Protein content of wild-type human HepG2 hepatoma cells grown in normoglycemic medium (1 to 303 of 3340)

HepG2 is a human hepatoblastoma-derived cell line that is widely used as a model of hepatocytes. These wild-type cells were grown for three weeks in DMEM containing 1 g/l glucose, which matches normal blood sugar, with 10% fetal bovine serum. Whole-cell pellets were lysed in urea and analysed by label-free mass spectrometry.

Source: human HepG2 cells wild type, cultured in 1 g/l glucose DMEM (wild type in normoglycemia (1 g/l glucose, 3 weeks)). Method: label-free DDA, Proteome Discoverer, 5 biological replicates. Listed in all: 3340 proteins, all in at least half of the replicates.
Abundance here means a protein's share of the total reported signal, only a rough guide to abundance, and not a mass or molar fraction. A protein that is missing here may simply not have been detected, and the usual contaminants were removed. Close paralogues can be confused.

1. HSPA5 (Endoplasmic reticulum chaperone BiP) [7.4%]
2. HSPD1 (60 kDa heat shock protein, mitochondrial) [5.2%]
3. ACTB (Actin, cytoplasmic 1) [5.1%]
4. HSPE1 (10 kDa heat shock protein, mitochondrial) [2.4%]
5. H2BC12 (Histone H2B type 1-K) [2.3%]
6. PDIA3 (Protein disulfide-isomerase A3) [2.3%]
7. HSP90B1 (Endoplasmin) [2%]
8. H2AC18 (Histone H2A type 2-A) [1.8%]
9. P4HB (Protein disulfide-isomerase) [1.5%]
10. PDIA4 (Protein disulfide-isomerase A4) [1.4%]
11. ENO1 (Alpha-enolase) [1.2%]
12. HSPA9 (Stress-70 protein, mitochondrial) [1.2%]
13. NPM1 (Nucleophosmin) [1.1%]
14. PDIA6 (Protein disulfide-isomerase A6) [0.98%]
15. HNRNPA2B1 (Heterogeneous nuclear ribonucleoproteins A2/B1) [0.96%]
16. NCL (Nucleolin) [0.91%]
17. ATP5F1A (ATP synthase F(1) complex subunit alpha, mitochondrial) [0.8%]
18. ATP5F1B (ATP synthase F(1) complex subunit beta, mitochondrial) [0.76%]
19. EEF1A1 (Elongation factor 1-alpha 1) [0.73%]
20. GAPDH (Glyceraldehyde-3-phosphate dehydrogenase) [0.73%]
21. HNRNPM (Heterogeneous nuclear ribonucleoprotein M) [0.72%]
22. HNRNPA1 (Heterogeneous nuclear ribonucleoprotein A1) [0.67%]
23. H3C15 (Histone H3.2) [0.64%]
24. KRT8 (Keratin, type II cytoskeletal 8) [0.52%]
25. TUBB (Tubulin beta chain) [0.52%]
26. HSPA8 (Heat shock cognate 71 kDa protein) [0.47%]
27. HSP90AB1 (Heat shock protein HSP 90-beta) [0.46%]
28. GLUD1 (Glutamate dehydrogenase 1, mitochondrial) [0.45%]
29. CALR (Calreticulin) [0.43%]
30. PPIA (Peptidyl-prolyl cis-trans isomerase A) [0.42%]
31. HNRNPU (Heterogeneous nuclear ribonucleoprotein U) [0.39%]
32. PNN (Pinin) [0.38%]
33. HNRNPC (Heterogeneous nuclear ribonucleoproteins C1/C2) [0.38%]
34. ALDOA (Fructose-bisphosphate aldolase A) [0.37%]
35. PRDX1 (Peroxiredoxin-1) [0.36%]
36. KRT18 (Keratin, type I cytoskeletal 18) [0.35%]
37. FLNB (Filamin-B) [0.35%]
38. SFPQ (Splicing factor, proline- and glutamine-rich) [0.33%]
39. PHB1 (Prohibitin 1) [0.33%]
40. FTL (Ferritin light chain) [0.31%]
41. FASN (Fatty acid synthase) [0.3%]
42. RRBP1 (Ribosome-binding protein 1) [0.3%]
43. AKR1C1 (Aldo-keto reductase family 1 member C1) [0.29%]
44. TUBA1B (Tubulin alpha-1B chain) [0.28%]
45. MDH2 (Malate dehydrogenase, mitochondrial) [0.28%]
46. HADHB (Trifunctional enzyme subunit beta, mitochondrial) [0.28%]
47. EEF2 (Elongation factor 2) [0.27%]
48. SPTBN1 (Spectrin beta chain, non-erythrocytic 1) [0.26%]
49. FN1 (Fibronectin) [0.26%]
50. FLNA (Filamin-A) [0.25%]
51. ALDH4A1 (Delta-1-pyrroline-5-carboxylate dehydrogenase, mitochondrial) [0.24%]
52. HNRNPK (Heterogeneous nuclear ribonucleoprotein K) [0.24%]
53. SRSF1 (Serine/arginine-rich splicing factor 1) [0.24%]
54. RPL12 (Large ribosomal subunit protein uL11) [0.23%]
55. CANX (Calnexin) [0.23%]
56. H4C1 (Histone H4) [0.23%]
57. TUFM (Elongation factor Tu, mitochondrial) [0.23%]
58. PVR (Poliovirus receptor) [0.22%]
59. AK2 (Adenylate kinase 2, mitochondrial) [0.22%]
60. RPS27A (Ubiquitin-ribosomal protein eS31 fusion protein) [0.22%]
61. UGDH (UDP-glucose 6-dehydrogenase) [0.22%]
62. HNRNPL (Heterogeneous nuclear ribonucleoprotein L) [0.22%]
63. C4A (Complement C4-A) [0.21%]
64. HSPA1B (Heat shock 70 kDa protein 1B) [0.21%]
65. VCP (Transitional endoplasmic reticulum ATPase) [0.21%]
66. TKT (Transketolase) [0.21%]
67. MKI67 (Proliferation marker protein Ki-67) [0.21%]
68. PGK1 (Phosphoglycerate kinase 1) [0.2%]
69. DHRS2 (Dehydrogenase/reductase SDR family member 2, mitochondrial) [0.2%]
70. PKM (Pyruvate kinase PKM) [0.2%]
71. PCK2 (Phosphoenolpyruvate carboxykinase [GTP], mitochondrial) [0.2%]
72. LMNA (Prelamin-A/C) [0.19%]
73. ACAT1 (Acetyl-CoA acetyltransferase, mitochondrial) [0.19%]
74. GANAB (Neutral alpha-glucosidase AB) [0.18%]
75. GARS1 (Glycine--tRNA ligase) [0.18%]
76. HNRNPA3 (Heterogeneous nuclear ribonucleoprotein A3) [0.18%]
77. ETFB (Electron transfer flavoprotein subunit beta) [0.17%]
78. PPIB (Peptidyl-prolyl cis-trans isomerase B) [0.17%]
79. PEBP1 (Phosphatidylethanolamine-binding protein 1) [0.17%]
80. ATP1A1 (Sodium/potassium-transporting ATPase subunit alpha-1) [0.17%]
81. HYOU1 (Hypoxia up-regulated protein 1) [0.17%]
82. IMMT (MICOS complex subunit MIC60) [0.16%]
83. SHMT2 (Serine hydroxymethyltransferase, mitochondrial) [0.16%]
84. MARS1 (Methionine--tRNA ligase, cytoplasmic) [0.16%]
85. H2BC5 (Histone H2B type 1-D) [0.16%]
86. VDAC1 (Non-selective voltage-gated ion channel VDAC1) [0.16%]
87. CAT (Catalase) [0.16%]
88. ILF3 (Interleukin enhancer-binding factor 3) [0.16%]
89. PSAT1 (Phosphoserine aminotransferase) [0.16%]
90. NQO1 (NAD(P)H dehydrogenase [quinone] 1) [0.16%]
91. RBMX (RNA-binding motif protein, X chromosome) [0.15%]
92. SRSF3 (Serine/arginine-rich splicing factor 3) [0.15%]
93. CES1 (Liver carboxylesterase 1) [0.15%]
94. FDXR (NADPH:adrenodoxin oxidoreductase, mitochondrial) [0.15%]
95. APOE (Apolipoprotein E) [0.15%]
96. ACTN4 (Alpha-actinin-4) [0.15%]
97. SLC25A5 (ADP/ATP translocase 2) [0.14%]
98. TXNDC5 (Thioredoxin domain-containing protein 5) [0.14%]
99. LMNB1 (Lamin-B1) [0.14%]
100. KHSRP (Far upstream element-binding protein 2) [0.14%]
101. CCT6A (T-complex protein 1 subunit zeta) [0.14%]
102. GOT1 (Aspartate aminotransferase, cytoplasmic) [0.14%]
103. ATP5PO (ATP synthase peripheral stalk subunit OSCP, mitochondrial) [0.14%]
104. PHB2 (Prohibitin-2) [0.14%]
105. XRCC6 (X-ray repair cross-complementing protein 6) [0.14%]
106. LDHA (L-lactate dehydrogenase A chain) [0.14%]
107. NONO (Non-POU domain-containing octamer-binding protein) [0.14%]
108. KHDRBS1 (KH domain-containing, RNA-binding, signal transduction-associated protein 1) [0.13%]
109. ACLY (ATP-citrate synthase) [0.13%]
110. APC2 (Adenomatous polyposis coli protein 2) [0.13%]
111. AHCY (Adenosylhomocysteinase) [0.13%]
112. RPS19 (Small ribosomal subunit protein eS19) [0.13%]
113. MATR3 (Matrin-3) [0.13%]
114. LRPPRC (Leucine-rich PPR motif-containing protein, mitochondrial) [0.13%]
115. IGF2BP1 (Insulin-like growth factor 2 mRNA-binding protein 1) [0.13%]
116. DDAH1 (N(G),N(G)-dimethylarginine dimethylaminohydrolase 1) [0.13%]
117. CLTC (Clathrin heavy chain 1) [0.12%]
118. SND1 (Staphylococcal nuclease domain-containing protein 1) [0.12%]
119. HSD17B4 (Peroxisomal multifunctional enzyme type 2) [0.12%]
120. TPI1 (Triosephosphate isomerase) [0.12%]
121. PTBP1 (Polypyrimidine tract-binding protein 1) [0.12%]
122. ALDH1A1 (Aldehyde dehydrogenase 1A1) [0.12%]
123. RAN (GTP-binding nuclear protein Ran) [0.12%]
124. GDI2 (Rab GDP dissociation inhibitor beta) [0.12%]
125. RPL4 (Large ribosomal subunit protein uL4) [0.11%]
126. ERP29 (Endoplasmic reticulum resident protein 29) [0.11%]
127. AKR1B10 (Aldo-keto reductase family 1 member B10) [0.11%]
128. GSTA1 (Glutathione S-transferase A1) [0.11%]
129. CFL1 (Cofilin-1) [0.11%]
130. VIL1 (Villin-1) [0.11%]
131. HADHA (Trifunctional enzyme subunit alpha, mitochondrial) [0.11%]
132. EEF1G (Elongation factor 1-gamma) [0.11%]
133. STIP1 (Stress-induced-phosphoprotein 1) [0.11%]
134. CKAP4 (Cytoskeleton-associated protein 4) [0.11%]
135. XRCC5 (X-ray repair cross-complementing protein 5) [0.11%]
136. IDH1 (Isocitrate dehydrogenase [NADP] cytoplasmic) [0.11%]
137. EPB41L2 (Band 4.1-like protein 2) [0.11%]
138. ALDH2 (Aldehyde dehydrogenase, mitochondrial) [0.11%]
139. ATIC (Bifunctional purine biosynthesis protein ATIC) [0.11%]
140. ACOT2 (Acyl-coenzyme A thioesterase 2, mitochondrial) [0.11%]
141. DDX17 (Probable ATP-dependent RNA helicase DDX17) [0.1%]
142. RPN1 (Dolichyl-diphosphooligosaccharide--protein glycosyltransferase subunit 1) [0.1%]
143. CTSD (Cathepsin D) [0.1%]
144. ANXA5 (Annexin A5) [0.1%]
145. COASY (Bifunctional coenzyme A synthase) [0.1%]
146. PRDX6 (Peroxiredoxin-6) [0.1%]
147. COX5A (Cytochrome c oxidase subunit 5A, mitochondrial) [0.1%]
148. VAT1 (Synaptic vesicle membrane protein VAT-1 homolog) [0.1%]
149. CTTN (Src substrate cortactin) [0.1%]
150. COX5B (Cytochrome c oxidase subunit 5B, mitochondrial) [0.1%]
151. PRKCSH (Glucosidase 2 subunit beta) [0.1%]
152. DHX9 (ATP-dependent RNA helicase A) [0.1%]
153. AGMAT (Guanidino acid hydrolase, mitochondrial) [0.099%]
154. AK4 (Adenylate kinase 4, mitochondrial) [0.098%]
155. ALDH18A1 (Delta-1-pyrroline-5-carboxylate synthase) [0.098%]
156. EML4 (Echinoderm microtubule-associated protein-like 4) [0.098%]
157. CLIC1 (Chloride intracellular channel protein 1) [0.098%]
158. PYCR1 (Pyrroline-5-carboxylate reductase 1, mitochondrial) [0.097%]
159. ACIN1 (Apoptotic chromatin condensation inducer in the nucleus) [0.097%]
160. TPT1 (Translationally-controlled tumor protein) [0.097%]
161. ADAR (Double-stranded RNA-specific adenosine deaminase) [0.096%]
162. ACADSB (Short/branched chain specific acyl-CoA dehydrogenase, mitochondrial) [0.096%]
163. PGAM1 (Phosphoglycerate mutase 1) [0.095%]
164. MYH10 (Myosin-10) [0.095%]
165. ACSS3 (Acyl-CoA synthetase short-chain family member 3, mitochondrial) [0.095%]
166. CS (Citrate synthase, mitochondrial) [0.094%]
167. IGFBP1 (Insulin-like growth factor-binding protein 1) [0.093%]
168. RPS4X (Small ribosomal subunit protein eS4, X isoform) [0.093%]
169. RALY (RNA-binding protein Raly) [0.092%]
170. CCT3 (T-complex protein 1 subunit gamma) [0.09%]
171. PHGDH (D-3-phosphoglycerate dehydrogenase) [0.089%]
172. PARK7 (Parkinson disease protein 7) [0.089%]
173. RPS20 (Small ribosomal subunit protein uS10) [0.089%]
174. ATAD3A (ATPase family AAA domain-containing protein 3A) [0.089%]
175. SRSF7 (Serine/arginine-rich splicing factor 7) [0.089%]
176. PPP1CA (Serine/threonine-protein phosphatase PP1-alpha catalytic subunit) [0.088%]
177. DECR2 (Peroxisomal 2,4-dienoyl-CoA reductase [(3E)-enoyl-CoA-producing]) [0.088%]
178. SARNP (SAP domain-containing ribonucleoprotein) [0.087%]
179. THRAP3 (Thyroid hormone receptor-associated protein 3) [0.086%]
180. SPTAN1 (Spectrin alpha chain, non-erythrocytic 1) [0.086%]
181. ACAA2 (3-ketoacyl-CoA thiolase, mitochondrial) [0.086%]
182. ACAT2 (Acetyl-CoA acetyltransferase, cytosolic) [0.086%]
183. BAZ1A (Bromodomain adjacent to zinc finger domain protein 1A) [0.085%]
184. DDX39B (Spliceosome RNA helicase DDX39B) [0.085%]
185. CYCS (Cytochrome c) [0.084%]
186. CCT2 (T-complex protein 1 subunit beta) [0.083%]
187. EMC6 (ER membrane protein complex subunit 6) [0.083%]
188. SLC38A2 (Sodium-coupled neutral amino acid symporter 2) [0.082%]
189. TRIM28 (Transcription intermediary factor 1-beta) [0.082%]
190. SRRM2 (Serine/arginine repetitive matrix protein 2) [0.082%]
191. EEF1B2 (Elongation factor 1-beta) [0.082%]
192. PCNP (PEST proteolytic signal-containing nuclear protein) [0.082%]
193. SLC25A3 (Solute carrier family 25 member 3) [0.082%]
194. UQCRC1 (Cytochrome b-c1 complex subunit 1, mitochondrial) [0.081%]
195. FUS (RNA-binding protein FUS) [0.081%]
196. YWHAB (14-3-3 protein beta/alpha) [0.08%]
197. MIF (Macrophage migration inhibitory factor) [0.08%]
198. ETFA (Electron transfer flavoprotein subunit alpha, mitochondrial) [0.08%]
199. POR (NADPH--cytochrome P450 reductase) [0.079%]
200. HNRNPR (Heterogeneous nuclear ribonucleoprotein R) [0.079%]
201. CTSB (Cathepsin B) [0.079%]
202. RPS14 (Small ribosomal subunit protein uS11) [0.078%]
203. TUBB4A (Tubulin beta-4A chain) [0.078%]
204. NHERF1 (Na(+)/H(+) exchange regulatory cofactor NHE-RF1) [0.077%]
205. SNRPD2 (Small nuclear ribonucleoprotein Sm D2) [0.077%]
206. LASP1 (LIM and SH3 domain protein 1) [0.077%]
207. TCOF1 (Treacle protein) [0.076%]
208. SLC3A2 (Amino acid transporter heavy chain SLC3A2) [0.076%]
209. SOD1 (Superoxide dismutase [Cu-Zn]) [0.075%]
210. CCT7 (T-complex protein 1 subunit eta) [0.074%]
211. RPS3 (Small ribosomal subunit protein uS3) [0.074%]
212. AHNAK (Neuroblast differentiation-associated protein AHNAK) [0.074%]
213. ATP5PD (ATP synthase peripheral stalk subunit d, mitochondrial) [0.073%]
214. PGD (6-phosphogluconate dehydrogenase, decarboxylating) [0.073%]
215. TOMM70 (Mitochondrial import receptor subunit TOM70) [0.073%]
216. NME2 (Nucleoside diphosphate kinase B) [0.073%]
217. YARS1 (Tyrosine--tRNA ligase, cytoplasmic) [0.072%]
218. TUBB4B (Tubulin beta-4B chain) [0.072%]
219. HSP90AA1 (Heat shock protein HSP 90-alpha) [0.072%]
220. EEF1D (Elongation factor 1-delta) [0.071%]
221. EPRS1 (Bifunctional glutamate/proline--tRNA ligase) [0.071%]
222. YWHAZ (14-3-3 protein zeta/delta) [0.071%]
223. SAFB2 (Scaffold attachment factor B2) [0.071%]
224. CCT4 (T-complex protein 1 subunit delta) [0.071%]
225. FUBP3 (Far upstream element-binding protein 3) [0.071%]
226. CCT8 (T-complex protein 1 subunit theta) [0.071%]
227. FBL (rRNA 2'-O-methyltransferase fibrillarin) [0.07%]
228. SAFB (Scaffold attachment factor B1) [0.069%]
229. SSB (Lupus La protein) [0.068%]
230. RPS21 (Small ribosomal subunit protein eS21) [0.068%]
231. PRKDC (DNA-dependent protein kinase catalytic subunit) [0.068%]
232. RPS2 (Small ribosomal subunit protein uS5) [0.068%]
233. EIF3A (Eukaryotic translation initiation factor 3 subunit A) [0.067%]
234. PABPC1 (Polyadenylate-binding protein 1) [0.067%]
235. HNRNPA0 (Heterogeneous nuclear ribonucleoprotein A0) [0.067%]
236. ALYREF (THO complex subunit 4) [0.066%]
237. VDAC2 (Non-selective voltage-gated ion channel VDAC2) [0.066%]
238. ACO2 (Aconitate hydratase, mitochondrial) [0.065%]
239. ALDH1B1 (Aldehyde dehydrogenase X, mitochondrial) [0.065%]
240. HDLBP (Vigilin) [0.065%]
241. KRT19 (Keratin, type I cytoskeletal 19) [0.065%]
242. FKBP1A (Peptidyl-prolyl cis-trans isomerase FKBP1A) [0.065%]
243. MANF (Mesencephalic astrocyte-derived neurotrophic factor) [0.065%]
244. LAP3 (Cytosol aminopeptidase) [0.064%]
245. SRSF2 (Serine/arginine-rich splicing factor 2) [0.064%]
246. CCT5 (T-complex protein 1 subunit epsilon) [0.064%]
247. UTRN (Utrophin) [0.064%]
248. DLD (Dihydrolipoyl dehydrogenase, mitochondrial) [0.064%]
249. GOT2 (Aspartate aminotransferase, mitochondrial) [0.063%]
250. RPL10 (Large ribosomal subunit protein uL16) [0.063%]
251. MTTP (Microsomal triglyceride transfer protein large subunit) [0.063%]
252. CSTF3 (Cleavage stimulation factor subunit 3) [0.062%]
253. PRDX2 (Peroxiredoxin-2) [0.062%]
254. ACOT1 (Acyl-coenzyme A thioesterase 1) [0.062%]
255. DYNC1H1 (Cytoplasmic dynein 1 heavy chain 1) [0.062%]
256. EIF3C (Eukaryotic translation initiation factor 3 subunit C) [0.062%]
257. PAICS (Bifunctional phosphoribosylaminoimidazole carboxylase/phosphoribosylaminoimidazole succinocarboxamide synthetase) [0.062%]
258. MTHFD1 (C-1-tetrahydrofolate synthase, cytoplasmic) [0.062%]
259. RPS3A (Small ribosomal subunit protein eS1) [0.062%]
260. RPSA (Small ribosomal subunit protein uS2) [0.061%]
261. PARP1 (Poly [ADP-ribose] polymerase 1) [0.061%]
262. HMGB1 (High mobility group protein B1) [0.061%]
263. ILF2 (Interleukin enhancer-binding factor 2) [0.06%]
264. PSMD11 (26S proteasome non-ATPase regulatory subunit 11) [0.06%]
265. SRM (Spermidine synthase) [0.06%]
266. MYH9 (Myosin-9) [0.06%]
267. AIFM1 (Apoptosis-inducing factor 1, mitochondrial) [0.059%]
268. LONP1 (Lon protease homolog, mitochondrial) [0.059%]
269. HMGN2 (Non-histone chromosomal protein HMG-17) [0.059%]
270. PC (Pyruvate carboxylase, mitochondrial) [0.059%]
271. CAP1 (Adenylyl cyclase-associated protein 1) [0.058%]
272. RPL5 (Large ribosomal subunit protein uL18) [0.058%]
273. SNTB1 (Beta-1-syntrophin) [0.058%]
274. WARS1 (Tryptophan--tRNA ligase, cytoplasmic) [0.058%]
275. LMNB2 (Lamin-B2) [0.058%]
276. RPS6KA3 (Ribosomal protein S6 kinase alpha-3) [0.058%]
277. RPS18 (Small ribosomal subunit protein uS13) [0.058%]
278. ALDH7A1 (Alpha-aminoadipic semialdehyde dehydrogenase) [0.058%]
279. SEC31A (Protein transport protein Sec31A) [0.057%]
280. TMEM256 (Transmembrane protein 256) [0.057%]
281. RPS12 (Small ribosomal subunit protein eS12) [0.057%]
282. GPI (Glucose-6-phosphate isomerase) [0.057%]
283. H1-4 (Histone H1.4) [0.057%]
284. SLC25A13 (Electrogenic aspartate/glutamate antiporter SLC25A13, mitochondrial) [0.057%]
285. AARS1 (Alanine--tRNA ligase, cytoplasmic) [0.056%]
286. UBA1 (Ubiquitin-like modifier-activating enzyme 1) [0.056%]
287. SSBP1 (Single-stranded DNA-binding protein, mitochondrial) [0.056%]
288. AK3 (GTP:AMP phosphotransferase AK3, mitochondrial) [0.056%]
289. CYB5A (Cytochrome b5) [0.056%]
290. TLN1 (Talin-1) [0.056%]
291. PFN1 (Profilin-1) [0.055%]
292. RBM14 (RNA-binding protein 14) [0.055%]
293. PDLIM1 (PDZ and LIM domain protein 1) [0.055%]
294. TXNDC12 (Thioredoxin domain-containing protein 12) [0.054%]
295. SRSF4 (Serine/arginine-rich splicing factor 4) [0.054%]
296. ACADM (Medium-chain specific acyl-CoA dehydrogenase, mitochondrial) [0.054%]
297. ANXA4 (Annexin A4) [0.054%]
298. LRRC47 (Leucine-rich repeat-containing protein 47) [0.053%]
299. CNP (2',3'-cyclic-nucleotide 3'-phosphodiesterase) [0.053%]
300. MPC1 (Mitochondrial pyruvate carrier 1) [0.053%]
301. FUBP1 (Far upstream element-binding protein 1) [0.052%]
302. ALDH6A1 (Methylmalonate-semialdehyde/malonate-semialdehyde dehydrogenase [acylating], mitochondrial) [0.052%]
303. EIF4A1 (Eukaryotic initiation factor 4A-I) [0.052%]

The ER chaperones BiP (HSPA5), endoplasmin and several protein disulfide-isomerases rank near the top, as expected for a cell line that secretes large amounts of plasma proteins. Keratins 8 and 18 are the simple-epithelial keratins typical of hepatocytes, and the mitochondrial chaperonins HSPD1 and HSPE1 are also prominent.